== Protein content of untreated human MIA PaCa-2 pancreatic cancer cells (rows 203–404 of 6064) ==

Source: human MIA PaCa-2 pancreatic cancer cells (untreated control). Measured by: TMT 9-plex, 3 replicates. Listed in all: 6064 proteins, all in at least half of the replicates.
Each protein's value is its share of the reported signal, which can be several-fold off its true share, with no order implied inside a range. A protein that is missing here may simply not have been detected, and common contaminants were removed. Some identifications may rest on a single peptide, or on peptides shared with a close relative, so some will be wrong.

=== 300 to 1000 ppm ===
ATP-binding cassette sub-family E member 1 (ABCE1) [P61221]; Acetyl-CoA carboxylase 1 (ACACA) [Q13085]; Very long-chain specific acyl-CoA dehydrogenase, mitochondrial (ACADVL) [P49748]; Acetyl-CoA acetyltransferase, mitochondrial (ACAT1) [P24752]; Apoptotic chromatin condensation inducer in the nucleus (ACIN1) [Q9UKV3]; Aconitate hydratase, mitochondrial (ACO2) [Q99798]; Cytosolic acyl coenzyme A thioester hydrolase (ACOT7) [O00154]; Double-stranded RNA-specific adenosine deaminase (ADAR) [P55265]; Mitochondrial inner membrane m-AAA protease component AFG3L2 (AFG3L2) [Q9Y4W6]; Protein ELYS (AHCTF1) [Q8WYP5]; Activator of 90 kDa heat shock protein ATPase homolog 1 (AHSA1) [O95433]; Apoptosis-inducing factor 1, mitochondrial (AIFM1) [O95831]; Anillin (ANLN) [Q9NQW6]; Annexin A6 (ANXA6) [P08133]; Coatomer subunit delta (ARCN1) [P48444].
Bcl-2-associated transcription factor 1 (BCLAF1) [Q9NYF8]; eIF5-mimic protein 2 (BZW1) [Q7L1Q6]; Calcyclin-binding protein (CACYBP) [Q9HB71]; Adenylyl cyclase-associated protein 1 (CAP1) [Q01518]; Calpain-2 catalytic subunit (CAPN2) [P17655]; Caprin-1 (CAPRIN1) [Q14444]; Cell cycle and apoptosis regulator protein 2 (CCAR2) [Q8N163]; T-complex protein 1 subunit zeta (CCT6A) [P40227]; Hsp90 co-chaperone Cdc37 (CDC37) [Q16543]; Chromodomain-helicase-DNA-binding protein 4 (CHD4) [Q14839]; Chloride intracellular channel protein 1 (CLIC1) [O00299]; Clustered mitochondria protein homolog (CLUH) [O75153]; Coatomer subunit alpha (COPA) [P53621]; Coatomer subunit beta' (COPB2) [P35606]; Coronin-1C (CORO1C) [Q9ULV4].
Src substrate cortactin (CTTN) [Q14247]; ATP-dependent RNA helicase DDX18 (DDX18) [Q9NVP1]; Probable ATP-dependent RNA helicase DDX46 (DDX46) [Q7L014]; ATP-dependent RNA helicase DHX15 (DHX15) [O43143]; Protein diaphanous homolog 1 (DIAPH1) [O60610]; DnaJ homolog subfamily C member 7 (DNAJC7) [Q99615]; Dedicator of cytokinesis protein 11 (DOCK11) [Q5JSL3]; Enoyl-CoA hydratase, mitochondrial (ECHS1) [P30084]; Proteasome adapter and scaffold protein ECM29 (ECPAS) [Q5VYK3]; Elongation factor 1-beta (EEF1B2) [P24534]; Eukaryotic translation initiation factor 2 subunit 1 (EIF2S1) [P05198]; Eukaryotic translation initiation factor 2 subunit 2 (EIF2S2) [P20042]; Eukaryotic translation initiation factor 2 subunit 3 (EIF2S3) [P41091]; Eukaryotic translation initiation factor 3 subunit C (EIF3C) [Q99613]; Eukaryotic translation initiation factor 3 subunit L (EIF3L) [Q9Y262].
Eukaryotic initiation factor 4A-III (EIF4A3) [P38919]; Eukaryotic translation initiation factor 4B (EIF4B) [P23588]; Eukaryotic translation initiation factor 4 gamma 2 (EIF4G2) [P78344]; Eukaryotic translation initiation factor 5 (EIF5) [P55010]; Eukaryotic translation initiation factor 5A-1 (EIF5A) [P63241]; Eukaryotic peptide chain release factor subunit 1 (ETF1) [P62495]; Exosome complex component 10 (EXOSC10) [Q01780]; Phenylalanine--tRNA ligase beta subunit (FARSB) [Q9NSD9]; Fumarate hydratase, mitochondrial (FH) [P07954]; Peptidyl-prolyl cis-trans isomerase FKBP10 (FKBP10) [Q96AY3]; Far upstream element-binding protein 1 (FUBP1) [Q96AE4]; Gem-associated protein 5 (GEMIN5) [Q8TEQ6]; Golgi apparatus protein 1 (GLG1) [Q92896]; Glutamate dehydrogenase 1, mitochondrial (GLUD1) [P00367]; Glucose-6-phosphate isomerase (GPI) [P06744].
GTP-binding protein 4 (GTPBP4) [Q9BZE4]; Trifunctional enzyme subunit beta, mitochondrial (HADHB) [P55084]; Hepatoma-derived growth factor (HDGF) [P51858]; HEAT repeat-containing protein 1 (HEATR1) [Q9H583]; Heterogeneous nuclear ribonucleoprotein A1 (HNRNPA1) [P09651]; Heterogeneous nuclear ribonucleoprotein A3 (HNRNPA3) [P51991]; Heterogeneous nuclear ribonucleoprotein H (HNRNPH1) [P31943]; Heterogeneous nuclear ribonucleoprotein L (HNRNPL) [P14866]; Heterogeneous nuclear ribonucleoprotein U-like protein 2 (HNRNPUL2) [Q1KMD3]; 10 kDa heat shock protein, mitochondrial (HSPE1) [P61604]; Cation-independent mannose-6-phosphate receptor (IGF2R) [P11717]; Interleukin enhancer-binding factor 2 (ILF2) [Q12905]; Importin-5 (IPO5) [O00410]; Importin-7 (IPO7) [O95373]; Far upstream element-binding protein 2 (KHSRP) [Q92945].
Chromosome-associated kinesin KIF4A (KIF4A) [O95239]; Kinesin-1 heavy chain (KIF5B) [P33176]; La-related protein 1 (LARP1) [Q6PKG0]; Leucine--tRNA ligase, cytoplasmic (LARS1) [Q9P2J5]; Mitochondrial proton/calcium exchanger protein (LETM1) [O95202]; Galectin-1 (LGALS1) [P09382]; Lon protease homolog, mitochondrial (LONP1) [P36776]; Leucine-rich repeat-containing protein 59 (LRRC59) [Q96AG4]; Leukotriene A-4 hydrolase (LTA4H) [P09960]; Matrin-3 (MATR3) [P43243]; DNA replication licensing factor MCM2 (MCM2) [P49736]; DNA replication licensing factor MCM5 (MCM5) [P33992]; Malate dehydrogenase, cytoplasmic (MDH1) [P40925]; Midasin (MDN1) [Q9NU22]; DNA mismatch repair protein Msh2 (MSH2) [P43246].
Major vault protein (MVP) [Q14764]; Unconventional myosin-Ic (MYO1C) [O00159]; N-alpha-acetyltransferase 15, NatA auxiliary subunit (NAA15) [Q9BXJ9]; Asparagine--tRNA ligase, cytoplasmic (NARS1) [O43776]; RNA cytidine acetyltransferase (NAT10) [Q9H0A0]; Nucleoside diphosphate kinase B (NME2) [P22392]; Nucleolar protein 56 (NOP56) [O00567]; Nucleolar protein 58 (NOP58) [Q9Y2X3]; Vesicle-fusing ATPase (NSF) [P46459]; RNA cytosine C(5)-methyltransferase NSUN2 (NSUN2) [Q08J23]; Nuclear pore complex protein Nup133 (NUP133) [Q8WUM0]; Nuclear pore complex protein Nup205 (NUP205) [Q92621]; Nuclear pore complex protein Nup98-Nup96 (NUP98) [P52948]; Obg-like ATPase 1 (OLA1) [Q9NTK5]; Dynamin-like GTPase OPA1, mitochondrial (OPA1) [O60313].
Polyadenylate-binding protein 1 (PABPC1) [P11940]; Polyadenylate-binding protein 4 (PABPC4) [Q13310]; Bifunctional phosphoribosylaminoimidazole carboxylase/phosphoribosylaminoimidazole succinocarboxamide synthetase (PAICS) [P22234]; Serine/threonine-protein kinase PAK 2 (PAK2) [Q13177]; Parkinson disease protein 7 (PARK7) [Q99497]; Proliferating cell nuclear antigen (PCNA) [P12004]; Protein disulfide-isomerase A6 (PDIA6) [Q15084]; Phosphatidylethanolamine-binding protein 1 (PEBP1) [P30086]; ATP-dependent 6-phosphofructokinase, platelet type (PFKP) [Q01813]; Profilin-1 (PFN1) [P07737]; Phosphoglycerate mutase 1 (PGAM1) [P18669]; 6-phosphogluconate dehydrogenase, decarboxylating (PGD) [P52209]; Prohibitin 1 (PHB1) [P35232]; Presequence protease, mitochondrial (PITRM1) [Q5JRX3]; Perilipin-3 (PLIN3) [O60664].
Pinin (PNN) [Q9H307]; Inorganic pyrophosphatase (PPA1) [Q15181]; Peptidyl-prolyl cis-trans isomerase B (PPIB) [P23284]; Serine/threonine-protein phosphatase 2A 65 kDa regulatory subunit A alpha isoform (PPP2R1A) [P30153]; Peroxiredoxin-2 (PRDX2) [P32119]; Peroxiredoxin-6 (PRDX6) [P30041]; Glucosidase 2 subunit beta (PRKCSH) [P14314]; Protein PRRC2C (PRRC2C) [Q9Y520]; 26S proteasome regulatory subunit 4 (PSMC1) [P62191]; 26S proteasome regulatory subunit 6A (PSMC3) [P17980]; 26S proteasome regulatory subunit 8 (PSMC5) [P62195]; 26S proteasome regulatory subunit 10B (PSMC6) [P62333]; 26S proteasome non-ATPase regulatory subunit 11 (PSMD11) [O00231]; 26S proteasome non-ATPase regulatory subunit 12 (PSMD12) [O00232]; 26S proteasome non-ATPase regulatory subunit 3 (PSMD3) [O43242].
Proteasome activator complex subunit 1 (PSME1) [Q06323]; Prostaglandin E synthase 3 (PTGES3) [Q15185]; Prothymosin alpha (PTMA) [P06454]; Poly(U)-binding-splicing factor PUF60 (PUF60) [Q9UHX1]; Glutamine--tRNA ligase (QARS1) [P47897]; Ras-related protein Rab-7a (RAB7A) [P51149]; DNA repair protein RAD50 (RAD50) [Q92878]; GTP-binding nuclear protein Ran (RAN) [P62826]; Ran GTPase-activating protein 1 (RANGAP1) [P46060]; RNA-binding protein 25 (RBM25) [P49756]; RNA-binding protein 28 (RBM28) [Q9NW13]; Ribonuclease inhibitor (RNH1) [P13489]; Large ribosomal subunit protein uL16 (RPL10) [P27635]; Large ribosomal subunit protein uL1 (RPL10A) [P62906]; Large ribosomal subunit protein uL13 (RPL13A) [P40429].
Large ribosomal subunit protein uL22 (RPL17) [P18621]; Large ribosomal subunit protein uL23 (RPL23A) [P62750]; Large ribosomal subunit protein uL30 (RPL7) [P18124]; Large ribosomal subunit protein eL8 (RPL7A) [P62424]; Large ribosomal subunit protein uL2 (RPL8) [P62917]; Large ribosomal subunit protein uL10 (RPLP0) [P05388]; Large ribosomal subunit protein P2 (RPLP2) [P05387]; Dolichyl-diphosphooligosaccharide--protein glycosyltransferase subunit 1 (RPN1) [P04843]; Small ribosomal subunit protein eS10 (RPS10) [P46783]; Small ribosomal subunit protein uS15 (RPS13) [P62277]; Small ribosomal subunit protein uS9 (RPS16) [P62249]; Small ribosomal subunit protein eS19 (RPS19) [P39019]; Small ribosomal subunit protein eS8 (RPS8) [P62241]; Small ribosomal subunit protein uS2 (RPSA) [P08865]; Ribonucleoside-diphosphate reductase large subunit (RRM1) [P23921].
Ribosomal L1 domain-containing protein 1 (RSL1D1) [O76021]; RNA-splicing ligase RtcB homolog (RTCB) [Q9Y3I0]; SUMO-activating enzyme subunit 1 (SAE1) [Q9UBE0]; Scaffold attachment factor B1 (SAFB) [Q15424]; Septin-9 (SEPTIN9) [Q9UHD8]; Serpin H1 (SERPINH1) [P50454]; Protein SET (SET) [Q01105]; Serine hydroxymethyltransferase, mitochondrial (SHMT2) [P34897]; Amino acid transporter heavy chain SLC3A2 (SLC3A2) [P08195]; STE20-like serine/threonine-protein kinase (SLK) [Q9H2G2]; Structural maintenance of chromosomes protein 2 (SMC2) [O95347]; Structural maintenance of chromosomes protein 4 (SMC4) [Q9NTJ3]; Structural maintenance of chromosomes flexible hinge domain-containing protein 1 (SMCHD1) [A6NHR9]; Spermine synthase (SMS) [P52788]; Serine/arginine repetitive matrix protein 2 (SRRM2) [Q9UQ35].
Serrate RNA effector molecule homolog (SRRT) [Q9BXP5]; Serine-threonine kinase receptor-associated protein (STRAP) [Q9Y3F4]; Succinate--CoA ligase [GDP-forming] subunit beta, mitochondrial (SUCLG2) [Q96I99]; Nesprin-2 (SYNE2) [Q8WXH0]; Transgelin-2 (TAGLN2) [P37802]; Tubulin-specific chaperone A (TBCA) [O75347]; Thyroid hormone receptor-associated protein 3 (THRAP3) [Q9Y2W1]; Mitochondrial import receptor subunit TOM70 (TOMM70) [O94826]; Translationally-controlled tumor protein (TPT1) [P13693]; Alpha-taxilin (TXLNA) [P40222]; UDP-N-acetylhexosamine pyrophosphorylase (UAP1) [Q16222]; Regulator of nonsense transcripts 1 (UPF1) [Q92900]; Small subunit processome component 20 homolog (UTP20) [O75691]; Valine--tRNA ligase (VARS1) [P26640]; Non-selective voltage-gated ion channel VDAC1 (VDAC1) [P21796].
Non-selective voltage-gated ion channel VDAC2 (VDAC2) [P45880]; Vacuolar protein sorting-associated protein 35 (VPS35) [Q96QK1]; Tryptophan--tRNA ligase, cytoplasmic (WARS1) [P23381]; WD repeat-containing protein 1 (WDR1) [O75083]; Exportin-5 (XPO5) [Q9HAV4]; 5'-3' exoribonuclease 2 (XRN2) [Q9H0D6]; 14-3-3 protein theta (YWHAQ) [P27348].